WDR20 WD repeat domain 20 in Sus scrofa [A0A287A9L0]

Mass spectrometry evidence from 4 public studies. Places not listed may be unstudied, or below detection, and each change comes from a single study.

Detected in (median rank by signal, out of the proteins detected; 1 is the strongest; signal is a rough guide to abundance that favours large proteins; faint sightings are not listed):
  cerebral cortex; no. 1100 of 4600 (1 study)
  duodenum; no. 2300 of 3500 (1 study)
  pituitary gland; no. 3900 of 6400 (1 study)
  pancreas; no. 4800 of 6900 (1 study)